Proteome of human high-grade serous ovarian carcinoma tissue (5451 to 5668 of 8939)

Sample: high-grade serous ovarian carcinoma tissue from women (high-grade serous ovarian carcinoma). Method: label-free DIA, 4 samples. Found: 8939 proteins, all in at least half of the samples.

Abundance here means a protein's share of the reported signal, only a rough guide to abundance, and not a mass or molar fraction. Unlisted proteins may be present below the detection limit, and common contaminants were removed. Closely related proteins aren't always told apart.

5451. NINJ1 Ninjurin-1 — 12 ppm
5452. CDC37L1 Hsp90 co-chaperone Cdc37-like 1 — 12 ppm
5453. TJP3 Tight junction protein ZO-3 — 12 ppm
5454. SFT2D3 Vesicle transport protein SFT2C — 12 ppm
5455. TMEM160 Transmembrane protein 160 — 12 ppm
5456. GTF2H4 General transcription factor IIH subunit 4 — 12 ppm
5457. ATXN2 Ataxin-2 — 12 ppm
5458. RPS6KB2 Ribosomal protein S6 kinase beta-2 — 12 ppm
5459. UPP1 Uridine phosphorylase 1 — 12 ppm
5460. GPRC5C G-protein coupled receptor family C group 5 member C — 12 ppm
5461. CCDC86 Coiled-coil domain-containing protein 86 — 12 ppm
5462. CD53 Leukocyte surface antigen CD53 — 12 ppm
5463. MRPS14 Small ribosomal subunit protein uS14m — 12 ppm
5464. RIPK2 Receptor-interacting serine/threonine-protein kinase 2 — 12 ppm
5465. TMEM115 Transmembrane protein 115 — 12 ppm
5466. RNF2 E3 ubiquitin-protein ligase RING2 — 12 ppm
5467. FBXO21 F-box only protein 21 — 11 ppm
5468. MPHOSPH6 M-phase phosphoprotein 6 — 11 ppm
5469. XPC DNA repair protein complementing XP-C cells — 11 ppm
5470. RBM33 RNA-binding protein 33 — 11 ppm
5471. INIP SOSS complex subunit C — 11 ppm
5472. IPO13 Importin-13 — 11 ppm
5473. PLA2G15 Lysosomal phospholipase A and acyltransferase — 11 ppm
5474. ARMCX1 Armadillo repeat-containing X-linked protein 1 — 11 ppm
5475. NFATC2IP NFATC2-interacting protein — 11 ppm
5476. AKAP17A A-kinase anchor protein 17A — 11 ppm
5477. LIAT1 Protein LIAT1 — 11 ppm
5478. DOK2 Docking protein 2 — 11 ppm
5479. KDELR3 ER lumen protein-retaining receptor 3 — 11 ppm
5480. PVR Poliovirus receptor — 11 ppm
5481. YIPF6 Protein YIPF6 — 11 ppm
5482. TRPT1 tRNA 2'-phosphotransferase 1 — 11 ppm
5483. USP20 Ubiquitin carboxyl-terminal hydrolase 20 — 11 ppm
5484. SFXN4 Sideroflexin-4 — 11 ppm
5485. TBCK TBC domain-containing protein kinase-like protein — 11 ppm
5486. TRAPPC13 Trafficking protein particle complex subunit 13 — 11 ppm
5487. DMXL1 DmX-like protein 1 — 11 ppm
5488. PROM2 Prominin-2 — 11 ppm
5489. SRA1 Steroid receptor RNA activator 1 — 11 ppm
5490. IGHV3-13 Immunoglobulin heavy variable 3-13 — 11 ppm
5491. OTUD7B OTU domain-containing protein 7B — 11 ppm
5492. NOC4L Nucleolar complex protein 4 homolog — 11 ppm
5493. TRAPPC9 Trafficking protein particle complex subunit 9 — 11 ppm
5494. ATP2A3 Sarcoplasmic/endoplasmic reticulum calcium ATPase 3 — 11 ppm
5495. ITPR1 Inositol 1,4,5-trisphosphate-gated calcium channel ITPR1 — 11 ppm
5496. VMA12 Vacuolar ATPase assembly protein VMA12 — 11 ppm
5497. NFYA Nuclear transcription factor Y subunit alpha — 11 ppm
5498. MTG1 Mitochondrial ribosome-associated GTPase 1 — 11 ppm
5499. ZFYVE21 Zinc finger FYVE domain-containing protein 21 — 11 ppm
5500. PALS1 Protein PALS1 — 11 ppm
5501. RMDN2 Regulator of microtubule dynamics protein 2 — 11 ppm
5502. ABCC3 ATP-binding cassette sub-family C member 3 — 11 ppm
5503. LLGL1 Lethal(2) giant larvae protein homolog 1 — 11 ppm
5504. TMEM41B Transmembrane protein 41B — 11 ppm
5505. STXBP6 Syntaxin-binding protein 6 — 11 ppm
5506. DSTYK Dual serine/threonine and tyrosine protein kinase — 11 ppm
5507. NT5C3B 7-methylguanosine phosphate-specific 5'-nucleotidase — 11 ppm
5508. RSBN1L Lysine-specific demethylase RSBN1L — 11 ppm
5509. RASAL3 RAS protein activator like-3 — 11 ppm
5510. CHDH Choline dehydrogenase, mitochondrial — 11 ppm
5511. NAT1 Arylamine N-acetyltransferase 1 — 11 ppm
5512. KDM2A Lysine-specific demethylase 2A — 11 ppm
5513. SAT2 Thialysine N-epsilon-acetyltransferase — 11 ppm
5514. POLE DNA polymerase epsilon catalytic subunit A — 11 ppm
5515. MED4 Mediator of RNA polymerase II transcription subunit 4 — 11 ppm
5516. ORC4 Origin recognition complex subunit 4 — 11 ppm
5517. AGAP3 Arf-GAP with GTPase, ANK repeat and PH domain-containing protein 3 — 11 ppm
5518. RANBP10 Ran-binding protein 10 — 11 ppm
5519. BMP2K BMP-2-inducible protein kinase — 11 ppm
5520. ORC2 Origin recognition complex subunit 2 — 11 ppm
5521. SLC67A1 Solute carrier family 67 member A1 — 11 ppm
5522. IL1RN Interleukin-1 receptor antagonist protein — 11 ppm
5523. ITPRID2 Protein ITPRID2 — 11 ppm
5524. ABI3 ABI gene family member 3 — 11 ppm
5525. ETFRF1 Electron transfer flavoprotein regulatory factor 1 — 11 ppm
5526. NCF4 Neutrophil cytosol factor 4 — 11 ppm
5527. TARBP2 RISC-loading complex subunit TARBP2 — 11 ppm
5528. MED23 Mediator of RNA polymerase II transcription subunit 23 — 11 ppm
5529. LRWD1 Leucine-rich repeat and WD repeat-containing protein 1 — 11 ppm
5530. LTBP3 Latent-transforming growth factor beta-binding protein 3 — 11 ppm
5531. CRTC1 CREB-regulated transcription coactivator 1 — 11 ppm
5532. THAP11 THAP domain-containing protein 11 — 11 ppm
5533. REXO4 RNA exonuclease 4 — 11 ppm
5534. ATL1 Atlastin-1 — 11 ppm
5535. TOR4A Torsin-4A — 11 ppm
5536. PEX5 Peroxisomal targeting signal 1 receptor — 11 ppm
5537. GNPTG N-acetylglucosamine-1-phosphotransferase subunit gamma — 11 ppm
5538. S100P Protein S100-P — 11 ppm
5539. SDC1 Syndecan-1 — 11 ppm
5540. TMED8 Protein TMED8 — 11 ppm
5541. MIDEAS Mitotic deacetylase-associated SANT domain protein — 11 ppm
5542. THBS3 Thrombospondin-3 — 11 ppm
5543. SLC25A40 Mitochondrial glutathione transporter SLC25A40 — 11 ppm
5544. IL1RAP Interleukin-1 receptor accessory protein — 11 ppm
5545. GFM2 Ribosome-releasing factor 2, mitochondrial — 11 ppm
5546. BCHE Cholinesterase — 11 ppm
5547. ARHGAP12 Rho GTPase-activating protein 12 — 11 ppm
5548. PRKAB2 5'-AMP-activated protein kinase subunit beta-2 — 11 ppm
5549. GLCE D-glucuronyl C5-epimerase — 11 ppm
5550. BAK1 Bcl-2 homologous antagonist/killer — 11 ppm
5551. TGFBRAP1 Transforming growth factor-beta receptor-associated protein 1 — 11 ppm
5552. NSUN5 28S rRNA (cytosine-C(5))-methyltransferase — 11 ppm
5553. GPR89A/GPR89B Golgi pH regulator A — 11 ppm
5554. F13B Coagulation factor XIII B chain — 11 ppm
5555. GPATCH8 G patch domain-containing protein 8 — 11 ppm
5556. C9orf78 Splicing factor C9orf78 — 11 ppm
5557. CHM Rab proteins geranylgeranyltransferase component A 1 — 11 ppm
5558. NAA16 N-alpha-acetyltransferase 16, NatA auxiliary subunit — 11 ppm
5559. UBAP1 Ubiquitin-associated protein 1 — 11 ppm
5560. SIRT3 NAD-dependent protein deacetylase sirtuin-3, mitochondrial — 11 ppm
5561. GLMP Glycosylated lysosomal membrane protein — 11 ppm
5562. AP5B1 AP-5 complex subunit beta-1 — 11 ppm
5563. TDP1 Tyrosyl-DNA phosphodiesterase 1 — 11 ppm
5564. POP4 Ribonuclease P protein subunit p29 — 11 ppm
5565. KCT2 Keratinocyte-associated transmembrane protein 2 — 11 ppm
5566. DAXX Death domain-associated protein 6 — 11 ppm
5567. GSDME Gasdermin-E — 11 ppm
5568. BIN2 Bridging integrator 2 — 11 ppm
5569. QSOX2 Sulfhydryl oxidase 2 — 11 ppm
5570. PIK3R1 Phosphatidylinositol 3-kinase regulatory subunit alpha — 11 ppm
5571. TAOK1 Serine/threonine-protein kinase TAO1 — 11 ppm
5572. TUBGCP4 Gamma-tubulin complex component 4 — 11 ppm
5573. FAM20B Glycosaminoglycan xylosylkinase — 11 ppm
5574. ZNF462 Zinc finger protein 462 — 11 ppm
5575. BLOC1S6 Biogenesis of lysosome-related organelles complex 1 subunit 6 — 11 ppm
5576. PNISR Arginine/serine-rich protein PNISR — 11 ppm
5577. TAF6 Transcription initiation factor TFIID subunit 6 — 11 ppm
5578. TOE1 Target of EGR1 protein 1 — 11 ppm
5579. TRMT1L tRNA (guanine(27)-N(2))-dimethyltransferase — 11 ppm
5580. ASPG 60 kDa lysophospholipase — 11 ppm
5581. ZFYVE1 Zinc finger FYVE domain-containing protein 1 — 11 ppm
5582. ST3GAL4 CMP-N-acetylneuraminate-beta-galactosamide-alpha-2,3-sialyltransferase 4 — 11 ppm
5583. CACNA2D1 Voltage-dependent calcium channel subunit alpha-2/delta-1 — 11 ppm
5584. POLD3 DNA polymerase delta subunit 3 — 11 ppm
5585. BNIP2 BCL2/adenovirus E1B 19 kDa protein-interacting protein 2 — 11 ppm
5586. RENBP N-acylglucosamine 2-epimerase — 11 ppm
5587. RBP7 Retinoid-binding protein 7 — 11 ppm
5588. BCAR1 Breast cancer anti-estrogen resistance protein 1 — 11 ppm
5589. RBM5 RNA-binding protein 5 — 11 ppm
5590. RHOC Rho-related GTP-binding protein RhoC — 11 ppm
5591. UBR3 E3 ubiquitin-protein ligase UBR3 — 11 ppm
5592. SLC15A3 Solute carrier family 15 member 3 — 11 ppm
5593. CHCHD10 Coiled-coil-helix-coiled-coil-helix domain-containing protein 10, mitochondrial — 11 ppm
5594. RABL2B Rab-like protein 2B — 11 ppm
5595. ST6GALNAC2 Alpha-N-acetylgalactosaminide alpha-2,6-sialyltransferase 2 — 11 ppm
5596. SGF29 SAGA-associated factor 29 — 11 ppm
5597. RHPN2 Rhophilin-2 — 11 ppm
5598. YIPF1 Protein YIPF1 — 11 ppm
5599. ITFG1 T-cell immunomodulatory protein — 11 ppm
5600. PHF8 Histone lysine demethylase PHF8 — 11 ppm
5601. RASIP1 Ras-interacting protein 1 — 11 ppm
5602. NFKBIB NF-kappa-B inhibitor beta — 11 ppm
5603. SRGAP2 SLIT-ROBO Rho GTPase-activating protein 2 — 11 ppm
5604. TREX1 Three-prime repair exonuclease 1 — 11 ppm
5605. PROCR Endothelial protein C receptor — 11 ppm
5606. BRAP BRCA1-associated protein — 11 ppm
5607. ELF3 ETS-related transcription factor Elf-3 — 11 ppm
5608. IRF6 Interferon regulatory factor 6 — 11 ppm
5609. GPALPP1 GPALPP motifs-containing protein 1 — 11 ppm
5610. NT5DC3 5'-nucleotidase domain-containing protein 3 — 11 ppm
5611. UBE4B Ubiquitin conjugation factor E4 B — 11 ppm
5612. MINDY3 Ubiquitin carboxyl-terminal hydrolase MINDY-3 — 11 ppm
5613. KIAA1210 Acrosomal protein KIAA1210 — 11 ppm
5614. UEVLD Ubiquitin-conjugating enzyme E2 variant 3 — 11 ppm
5615. BECN1 Beclin-1 — 11 ppm
5616. PEX1 Peroxisomal ATPase PEX1 — 11 ppm
5617. NOP16 Nucleolar protein 16 — 11 ppm
5618. NBDY Negative regulator of P-body association — 11 ppm
5619. ZNF384 Zinc finger protein 384 — 11 ppm
5620. HPDL 4-hydroxyphenylpyruvate dioxygenase-like protein — 11 ppm
5621. TTC27 Tetratricopeptide repeat protein 27 — 11 ppm
5622. POLR1E DNA-directed RNA polymerase I subunit RPA49 — 11 ppm
5623. RAPH1 Ras-associated and pleckstrin homology domains-containing protein 1 — 11 ppm
5624. SAP30L Histone deacetylase complex subunit SAP30L — 11 ppm
5625. SPARCL1 SPARC-like protein 1 — 11 ppm
5626. BLTP2 Bridge-like lipid transfer protein family member 2 — 11 ppm
5627. ZNF423 Zinc finger protein 423 — 11 ppm
5628. REL Proto-oncogene c-Rel — 11 ppm
5629. SVIP Small VCP/p97-interacting protein — 11 ppm
5630. TNS2 Tensin-2 — 11 ppm
5631. SNX7 Sorting nexin-7 — 11 ppm
5632. BICD2 Protein bicaudal D homolog 2 — 11 ppm
5633. CILP Cartilage intermediate layer protein 1 — 11 ppm
5634. IKBKB Inhibitor of nuclear factor kappa-B kinase subunit beta — 11 ppm
5635. SUGP1 SURP and G-patch domain-containing protein 1 — 11 ppm
5636. HIF1AN Hypoxia-inducible factor 1-alpha inhibitor — 11 ppm
5637. RGS14 Regulator of G-protein signaling 14 — 11 ppm
5638. FBLN2 Fibulin-2 — 11 ppm
5639. ANKRD17 Ankyrin repeat domain-containing protein 17 — 11 ppm
5640. LARP4 La-related protein 4 — 11 ppm
5641. FADS1 Acyl-CoA (8-3)-desaturase — 11 ppm
5642. TRIM46 Tripartite motif-containing protein 46 — 11 ppm
5643. CAMP Cathelicidin antimicrobial peptide — 11 ppm
5644. CDYL Chromodomain Y-like protein — 11 ppm
5645. TPST2 Protein-tyrosine sulfotransferase 2 — 11 ppm
5646. CCDC51 Mitochondrial potassium channel — 11 ppm
5647. NDFIP1 NEDD4 family-interacting protein 1 — 11 ppm
5648. POTEJ POTE ankyrin domain family member J — 11 ppm
5649. TMEM19 Transmembrane protein 19 — 10 ppm
5650. SEC22A Vesicle-trafficking protein SEC22a — 10 ppm
5651. CTSF Cathepsin F — 10 ppm
5652. TBX2 T-box transcription factor TBX2 — 10 ppm
5653. PIP4K2B Phosphatidylinositol 5-phosphate 4-kinase type-2 beta — 10 ppm
5654. METTL2B tRNA N(3)-cytidine methyltransferase METTL2B — 10 ppm
5655. RHBDD1 Rhomboid-related protein 4 — 10 ppm
5656. SLC5A3 Sodium/myo-inositol cotransporter — 10 ppm
5657. GTF2E1 General transcription factor IIE subunit 1 — 10 ppm
5658. ZNHIT2 Zinc finger HIT domain-containing protein 2 — 10 ppm
5659. MMRN2 Multimerin-2 — 10 ppm
5660. ELOA Elongin-A — 10 ppm
5661. RFX3 Transcription factor RFX3 — 10 ppm
5662. MPRIP Myosin phosphatase Rho-interacting protein — 10 ppm
5663. TCP11L1 T-complex protein 11-like protein 1 — 10 ppm
5664. USP16 Ubiquitin carboxyl-terminal hydrolase 16 — 10 ppm
5665. SLC30A6 Zinc transporter 6 — 10 ppm
5666. HPS5 BLOC-2 complex member HPS5 — 10 ppm
5667. THEMIS2 Protein THEMIS2 — 10 ppm
5668. SLC25A15 Mitochondrial ornithine transporter 1 — 10 ppm